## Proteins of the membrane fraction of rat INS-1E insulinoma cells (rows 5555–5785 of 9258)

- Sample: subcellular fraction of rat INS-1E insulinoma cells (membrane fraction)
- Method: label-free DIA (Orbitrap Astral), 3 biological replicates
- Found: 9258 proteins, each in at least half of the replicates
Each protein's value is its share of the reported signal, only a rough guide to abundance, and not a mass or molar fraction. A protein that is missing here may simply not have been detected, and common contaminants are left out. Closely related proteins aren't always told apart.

| Gene | Description | Share (ppm) | Seen in |
| --- | --- | --- | --- |
| Sez6 | Seizure related 6 homolog | 7.2 | 3/3 |
| Asphd2 | Aspartate beta-hydroxylase domain-containing protein 2 | 7.2 | 3/3 |
| Rnpep | Aminopeptidase B | 7.2 | 3/3 |
| Sfmbt2 | Scm-like with four mbt domains 2 | 7.2 | 3/3 |
| Sirt2 | NAD-dependent protein deacetylase | 7.2 | 3/3 |
| Wdr55 | IK cytokine | 7.2 | 3/3 |
| Nr1h2 | Oxysterols receptor LXR-beta | 7.2 | 3/3 |
| Ubtd2 | Ubiquitin domain containing 2 | 7.2 | 3/3 |
| Slc4a8 | Electroneutral sodium bicarbonate exchanger 1 | 7.2 | 3/3 |
| Cndp2 | Cytosolic non-specific dipeptidase | 7.2 | 3/3 |
| Knstrn | Small kinetochore-associated protein | 7.2 | 3/3 |
| Rrp7a | Ribosomal RNA-processing protein 7 homolog A | 7.2 | 3/3 |
| Elf2 | E74 like ETS transcription factor 2 | 7.2 | 3/3 |
| Magi1 | Membrane associated guanylate kinase, WW and PDZ domain containing 1 | 7.2 | 3/3 |
| Elavl2 | ELAV-like protein | 7.2 | 3/3 |
| Exoc6 | Exocyst complex component | 7.2 | 3/3 |
| Nrde2 | NRDE-2, necessary for RNA interference, domain containing | 7.2 | 3/3 |
| Zdhhc2 | Palmitoyltransferase ZDHHC2 | 7.2 | 3/3 |
| Chmp1b | Charged multivesicular body protein 1B | 7.1 | 3/3 |
| Fam135a | Family with sequence similarity 135, member A | 7.1 | 3/3 |
| Slc2a13 | Proton myo-inositol cotransporter | 7.1 | 3/3 |
| Med12l | Mediator complex subunit 12L | 7.1 | 3/3 |
| Unc80 | Unc-80 homolog, NALCN channel complex subunit | 7.1 | 3/3 |
| Arfgef1 | Brefeldin A-inhibited guanine nucleotide-exchange protein 1 | 7.1 | 3/3 |
| Kyat1 | Kynurenine--oxoglutarate transaminase 1 | 7.1 | 3/3 |
| Lig1 | DNA ligase | 7.1 | 3/3 |
| Ankfy1 | Ankyrin repeat and FYVE domain containing 1 | 7.1 | 3/3 |
| Bcam | Basal cell adhesion molecule | 7.1 | 3/3 |
| Engase | mannosyl-glycoprotein endo-beta-N-acetylglucosaminidase | 7.1 | 3/3 |
| Ncoa3 | Nuclear receptor coactivator | 7.1 | 3/3 |
| Ankrd40 | Ankyrin repeat domain 40 | 7.1 | 3/3 |
| Zdhhc16 | Palmitoyltransferase | 7.1 | 3/3 |
| Cstf2t | Cleavage stimulation factor subunit 2, tau variant | 7.1 | 3/3 |
| Yjefn3 | NADH dehydrogenase [ubiquinone] 1 alpha subcomplex subunit 13 | 7.1 | 3/3 |
| Apeh | Acylamino-acid-releasing enzyme | 7.1 | 3/3 |
| Ift56 | Intraflagellar transport protein 56 | 7.1 | 3/3 |
| Shc2 | SHC-transforming protein 2 | 7.1 | 3/3 |
| LOC134485936 | Zinc finger CCCH domain-containing protein 11A | 7.1 | 3/3 |
| Tent4a | Terminal nucleotidyltransferase 4A | 7.1 | 3/3 |
| Gemin8 | Gem (nuclear organelle) associated protein 8 | 7.1 | 3/3 |
| Septin6 | Septin | 7.1 | 3/3 |
| Foxo3 | Forkhead box O3 | 7 | 3/3 |
| Usp54 | Ubiquitin carboxyl-terminal hydrolase 54 | 7 | 3/3 |
| Tmod2 | Tropomodulin-2 | 7 | 3/3 |
| Brwd3 | Bromodomain and WD repeat domain containing 3 | 7 | 3/3 |
| Bad | Bcl2-associated agonist of cell death | 7 | 3/3 |
| Hps5 | Hermansky-Pudlak syndrome 5 protein homolog | 7 | 3/3 |
| Erbin | Erbin | 7 | 3/3 |
| Taf12 | Transcription initiation factor TFIID subunit 12 | 7 | 3/3 |
| Hscb | Iron-sulfur cluster co-chaperone protein HscB | 7 | 3/3 |
| Bbs9 | Bardet-Biedl syndrome 9 | 7 | 3/3 |
| Tmod1 | Tropomodulin 1 | 7 | 3/3 |
| Ctps1 | CTP synthase | 7 | 3/3 |
| Ttc7a | Tetratricopeptide repeat domain 7A | 7 | 3/3 |
| Asf1a | Anti-silencing function 1A histone chaperone | 6.9 | 3/3 |
| Mtfmt | Methionyl-tRNA formyltransferase, mitochondrial | 6.9 | 3/3 |
| Cab39 | Calcium binding protein 39 | 6.9 | 3/3 |
| Dtymk | dTMP kinase | 6.9 | 3/3 |
| Ist1 | IST1 homolog | 6.9 | 3/3 |
| Mbd6 | Methyl-CpG binding domain protein 6 | 6.9 | 3/3 |
| Jmjd8 | JmjC domain-containing protein 8 | 6.9 | 3/3 |
| Kiaa1671 | KIAA1671 homolog | 6.9 | 3/3 |
| Cadm2 | Cell adhesion molecule 2 | 6.9 | 3/3 |
| Wdr77 | Methylosome protein WDR77 | 6.9 | 3/3 |
| Pacs2 | Phosphofurin acidic cluster sorting protein 2 | 6.9 | 3/3 |
| Prodh | Proline dehydrogenase | 6.9 | 3/3 |
| Sema4d | Semaphorin-4D | 6.9 | 3/3 |
| Pop7 | Ribonuclease P protein subunit p20 | 6.9 | 3/3 |
| Mettl3 | mRNA m(6)A methyltransferase | 6.9 | 3/3 |
| Sfmbt1 | Scm-like with four MBT domains protein 1 | 6.9 | 3/3 |
| Acot7 | Cytosolic acyl coenzyme A thioester hydrolase | 6.9 | 3/3 |
| Ccdc50 | Coiled-coil domain containing 50 | 6.9 | 3/3 |
| Dcaf11 | DDB1- and CUL4-associated factor 11 | 6.9 | 3/3 |
| Pikfyve | 1-phosphatidylinositol 3-phosphate 5-kinase | 6.9 | 3/3 |
| Alas1 | 5-aminolevulinate synthase, non-specific, mitochondrial | 6.9 | 3/3 |
| Lgi2 | Leucine-rich repeat LGI family, member 2 | 6.9 | 3/3 |
| Zcchc7 | Zinc finger CCHC domain-containing protein 7 | 6.9 | 3/3 |
| Evi5 | Ecotropic viral integration site 5 | 6.9 | 3/3 |
| Arl3 | ADP-ribosylation factor-like protein 3 | 6.9 | 3/3 |
| Ugcg | Ceramide glucosyltransferase | 6.9 | 3/3 |
| Pias1 | Protein inhibitor of activated STAT, 1 | 6.8 | 3/3 |
| Cit | Citron rho-interacting kinase | 6.8 | 3/3 |
| Acaca | Acetyl-CoA carboxylase 1 | 6.8 | 3/3 |
| Tmem185b | Transmembrane protein 185B | 6.8 | 3/3 |
| Supt3h | SPT3 homolog, SAGA and STAGA complex component | 6.8 | 3/3 |
| Ppp1r12b | Protein phosphatase 1 regulatory subunit | 6.8 | 3/3 |
| Ulk2 | non-specific serine/threonine protein kinase | 6.8 | 3/3 |
| Tpm1 | Tropomyosin alpha-1 chain | 6.8 | 3/3 |
| Fbxo16 | F-box protein 16 | 6.8 | 2/3 |
| Ubr3 | E3 ubiquitin-protein ligase | 6.8 | 3/3 |
| Serpinb6a | Serpin B6 | 6.8 | 3/3 |
| Fam120c | Family with sequence similarity 120 member C | 6.8 | 3/3 |
| Smpd3 | Sphingomyelin phosphodiesterase 3 | 6.8 | 3/3 |
| Morc4 | MORC family CW-type zinc finger 4 | 6.8 | 3/3 |
| Osbpl5 | Oxysterol-binding protein | 6.8 | 3/3 |
| Dtnb | Dystrobrevin | 6.8 | 3/3 |
| Inppl1 | Phosphatidylinositol 3,4,5-trisphosphate 5-phosphatase 2 | 6.8 | 3/3 |
| Aip | AH receptor-interacting protein | 6.8 | 3/3 |
| Nsa2 | Ribosome biogenesis protein NSA2 homolog | 6.8 | 3/3 |
| Ube2m | Charged multivesicular body protein 2A | 6.8 | 3/3 |
| Rnf169 | RING-type E3 ubiquitin transferase | 6.8 | 3/3 |
| Map2k4 | mitogen-activated protein kinase kinase | 6.8 | 3/3 |
| Coq10a | Coenzyme Q-binding protein COQ10 homolog B, mitochondrial | 6.8 | 3/3 |
| Ucp2 | Dicarboxylate carrier UCP2 | 6.8 | 3/3 |
| Ube2b | Ubiquitin-conjugating enzyme E2 B | 6.8 | 3/3 |
| Pdpk1 | 3-phosphoinositide-dependent protein kinase 1 | 6.7 | 3/3 |
| Nlgn3 | Neuroligin-3 | 6.7 | 3/3 |
| Slc29a2 | Equilibrative nucleoside transporter 2 | 6.7 | 3/3 |
| Ppp6r3 | Protein phosphatase 6, regulatory subunit 3 | 6.7 | 3/3 |
| A0ABK0LWS0 | Essential MCU regulator, mitochondrial | 6.7 | 3/3 |
| Gigyf1 | GRB10 interacting GYF protein 1 | 6.7 | 3/3 |
| Carm1 | Histone-arginine methyltransferase CARM1 | 6.7 | 3/3 |
| Naaa | N-acylethanolamine-hydrolyzing acid amidase | 6.7 | 3/3 |
| Coa8 | Cytochrome c oxidase assembly factor 8 | 6.7 | 3/3 |
| Dbnl | Drebrin-like protein | 6.7 | 3/3 |
| Nedd4l | E3 ubiquitin-protein ligase NEDD4-like | 6.7 | 3/3 |
| Ncoa7 | Nuclear receptor coactivator 7 | 6.7 | 3/3 |
| Slain1 | SLAIN motif family, member 1 | 6.7 | 3/3 |
| Dhx32 | Putative pre-mRNA-splicing factor ATP-dependent RNA helicase DHX32 | 6.7 | 3/3 |
| Saraf | Store-operated calcium entry-associated regulatory factor | 6.7 | 3/3 |
| Hycc2 | Hyccin PI4KA lipid kinase complex subunit 2 | 6.7 | 3/3 |
| Mnd1 | Meiotic nuclear division protein 1 homolog | 6.7 | 3/3 |
| Lin52 | Protein lin-52 homolog | 6.7 | 3/3 |
| Cad | Multifunctional protein CAD | 6.7 | 3/3 |
| Med11 | Mediator of RNA polymerase II transcription subunit 11 | 6.7 | 3/3 |
| Ppp1r3f | Protein phosphatase 1, regulatory subunit 3F | 6.7 | 3/3 |
| Tmem104 | Transmembrane protein 104 | 6.7 | 3/3 |
| Cfap53 | Methyl-CpG binding domain protein 1 | 6.7 | 3/3 |
| Tpcn1 | Two pore calcium channel protein 1 | 6.7 | 3/3 |
| Coil | Coilin | 6.6 | 3/3 |
| Pex12 | Peroxisome assembly protein 12 | 6.6 | 3/3 |
| Cilp2 | Cartilage intermediate layer protein 2 | 6.6 | 3/3 |
| Kat6a | Histone acetyltransferase KAT6A | 6.6 | 3/3 |
| Brms1 | Breast cancer metastasis-suppressor 1 homolog | 6.6 | 3/3 |
| Aebp2 | AE binding protein 2 | 6.6 | 3/3 |
| Ctns | Cystinosin, lysosomal cystine transporter | 6.6 | 3/3 |
| Psmd9 | 26S proteasome non-ATPase regulatory subunit 9 | 6.6 | 3/3 |
| Rbm34 | RNA-binding protein 34 | 6.6 | 3/3 |
| Shc1 | SHC-transforming protein 1 | 6.6 | 3/3 |
| Tram2 | Translocation associated membrane protein 2 | 6.6 | 3/3 |
| Osbpl7 | Oxysterol-binding protein | 6.6 | 3/3 |
| Cdk4 | Cyclin-dependent kinase 4 | 6.5 | 3/3 |
| Zfp619l1 | Zinc finger protein 619 like 1 | 6.5 | 3/3 |
| Tcf20 | Transcription factor 20 | 6.5 | 3/3 |
| Tgfb2 | Transforming growth factor beta-2 proprotein | 6.5 | 3/3 |
| Znhit6 | Box C/D snoRNA protein 1 | 6.5 | 3/3 |
| Ptpn23 | Tyrosine-protein phosphatase non-receptor type 23 | 6.5 | 3/3 |
| Pdlim1 | PDZ and LIM domain protein 1 | 6.5 | 3/3 |
| Utp23 | UTP23, small subunit processome component | 6.5 | 3/3 |
| Aktip | AKT-interacting protein | 6.5 | 3/3 |
| Slc52a2 | Solute carrier family 52, riboflavin transporter, member 2 | 6.5 | 3/3 |
| Nacc1 | Nucleus accumbens-associated protein 1 | 6.5 | 3/3 |
| Cnot4 | CCR4-NOT transcription complex, subunit 4 | 6.5 | 3/3 |
| Cenpp | Centromere protein P | 6.5 | 3/3 |
| Rmdn2 | Regulator of microtubule dynamics protein 2 | 6.5 | 3/3 |
| Rpusd3 | RNA pseudouridine synthase D3 | 6.5 | 3/3 |
| Fbxo10 | F-box only protein 10 | 6.5 | 3/3 |
| Spry4 | Sprouty RTK signaling antagonist 4 | 6.5 | 3/3 |
| Stambp | STAM-binding protein | 6.5 | 3/3 |
| Zfp275 | Zinc finger protein 275 | 6.5 | 3/3 |
| Slc17a7 | Vesicular glutamate transporter 1 | 6.5 | 3/3 |
| Chmp4b | Charged multivesicular body protein 4B | 6.5 | 3/3 |
| Uxt | Protein UXT | 6.5 | 3/3 |
| Nhlrc2 | NHL repeat-containing protein 2 | 6.5 | 3/3 |
| Ptar1 | Protein prenyltransferase alpha subunit repeat containing 1 | 6.5 | 3/3 |
| Samd4b | Sterile alpha motif domain containing 4B | 6.5 | 3/3 |
| C2h3orf33 | Similar to human chromosome 3 open reading frame 33 | 6.5 | 3/3 |
| Sbno1 | Protein strawberry notch homolog 1 | 6.4 | 3/3 |
| Nepro | Nucleolus and neural progenitor protein | 6.4 | 3/3 |
| Rtl8a | Retrotransposon Gag like 8A | 6.4 | 3/3 |
| Mbd5 | Methyl-CpG-binding domain protein 5 | 6.4 | 3/3 |
| Asphd1 | Aspartate beta-hydroxylase domain containing 1 | 6.4 | 3/3 |
| Tmem255a | Transmembrane protein 255A | 6.4 | 3/3 |
| Chkb | Choline/ethanolamine kinase | 6.4 | 3/3 |
| Kansl2 | KAT8 regulatory NSL complex subunit 2 | 6.4 | 3/3 |
| Ing1 | Inhibitor of growth protein | 6.4 | 3/3 |
| Sgsh | N-sulfoglucosamine sulfohydrolase | 6.4 | 3/3 |
| Cep78 | Centrosomal protein of 78 kDa | 6.4 | 3/3 |
| Lipt2 | Octanoyl-[acyl-carrier-protein]:protein N-octanoyltransferase LIPT2, mitochondrial | 6.4 | 3/3 |
| Usp22 | Ubiquitin carboxyl-terminal hydrolase | 6.4 | 3/3 |
| Abitram | Protein Abitram | 6.4 | 3/3 |
| Arhgef5 | Rho guanine nucleotide exchange factor 5 | 6.4 | 3/3 |
| Sirt6 | protein acetyllysine N-acetyltransferase | 6.4 | 3/3 |
| Lrrtm4 | Leucine-rich repeat transmembrane neuronal protein 4 | 6.4 | 3/3 |
| Dtx2 | E3 ubiquitin-protein ligase | 6.4 | 3/3 |
| Sstr2 | Somatostatin receptor type 2 | 6.4 | 3/3 |
| Scmh1 | SAM domain-containing protein | 6.4 | 3/3 |
| Chchd10 | Coiled-coil-helix-coiled-coil-helix domain containing 10 | 6.4 | 3/3 |
| Snx6 | Sorting nexin | 6.4 | 3/3 |
| Patl1 | Protein PAT1 homolog 1 | 6.4 | 3/3 |
| Antkmt | Adenine nucleotide translocase lysine methyltransferase | 6.4 | 3/3 |
| Hmg20b | High mobility group 20 B | 6.4 | 3/3 |
| Nudt13 | NAD(P)H pyrophosphatase NUDT13, mitochondrial | 6.4 | 3/3 |
| Rictor | RPTOR independent companion of MTOR, complex 2 | 6.4 | 3/3 |
| Arfip2 | Arfaptin-2 | 6.4 | 3/3 |
| Borcs7 | BLOC-1-related complex subunit 7 | 6.4 | 3/3 |
| Psme3ip1 | Proteasome activator subunit 3 interacting protein 1 | 6.4 | 3/3 |
| Chmp5 | Charged multivesicular body protein 5 | 6.3 | 3/3 |
| Gatd1 | Glutamine amidotransferase-like class 1 domain-containing protein 1 | 6.3 | 3/3 |
| Arel1 | Apoptosis-resistant E3 ubiquitin protein ligase 1 | 6.3 | 3/3 |
| Gpatch8 | G patch domain containing 8 | 6.3 | 3/3 |
| Tbc1d5 | TBC1 domain family member 5 | 6.3 | 3/3 |
| Adgrb2 | Adhesion G protein-coupled receptor B2 | 6.3 | 3/3 |
| Ckb | Creatine kinase B-type | 6.3 | 3/3 |
| Dixdc1 | Dixin | 6.3 | 3/3 |
| Cd99 | CD99 molecule (Xg blood group) | 6.3 | 3/3 |
| Inpp5a | Inositol polyphosphate-5-phosphatase A | 6.3 | 3/3 |
| Dot1l | Histone-lysine N-methyltransferase, H3 lysine-79 specific | 6.3 | 3/3 |
| Ldhd | Probable D-lactate dehydrogenase, mitochondrial | 6.3 | 3/3 |
| Copz2 | Coatomer subunit zeta | 6.3 | 3/3 |
| Cdh23 | Cadherin-23 | 6.3 | 3/3 |
| Lypla2 | Acyl-protein thioesterase 2 | 6.3 | 3/3 |
| Pgghg | Protein-glucosylgalactosylhydroxylysine glucosidase | 6.3 | 3/3 |
| Kifbp | KIF-binding protein | 6.3 | 3/3 |
| Zbtb39 | Zinc finger and BTB domain containing 39 | 6.3 | 3/3 |
| Iah1 | Isoamyl acetate-hydrolyzing esterase 1 homolog | 6.3 | 3/3 |
| Bbs4 | BBSome complex member BBS4 | 6.3 | 3/3 |
| Tbl1xr1 | F-box-like/WD repeat-containing protein TBL1XR1 | 6.3 | 3/3 |
| Atp23 | Mitochondrial inner membrane protease ATP23 | 6.3 | 3/3 |
| Kif18a | Kinesin-like protein | 6.3 | 3/3 |
| Znf414 | Zinc finger protein 414 | 6.3 | 3/3 |
| B9d1 | B9 domain-containing protein 1 | 6.3 | 3/3 |
| Rpusd4 | Pseudouridylate synthase RPUSD4, mitochondrial | 6.3 | 3/3 |
| Rnf5 | E3 ubiquitin-protein ligase RNF5 | 6.3 | 3/3 |
| Isg20l2 | Interferon-stimulated 20 kDa exonuclease-like 2 | 6.3 | 3/3 |
| H6pd | GDH/6PGL endoplasmic bifunctional protein | 6.2 | 3/3 |
| Acadsb | Short/branched chain specific acyl-CoA dehydrogenase, mitochondrial | 6.2 | 3/3 |
| Unc79 | Unc-79 homolog, NALCN channel complex subunit | 6.2 | 3/3 |
| Fcho1 | FCH and mu domain containing endocytic adaptor 1 | 6.2 | 3/3 |
| Firrm | FIGNL1-interacting regulator of recombination and mitosis | 6.2 | 3/3 |
| Ercc1 | ERCC excision repair 1, endonuclease non-catalytic subunit | 6.2 | 3/3 |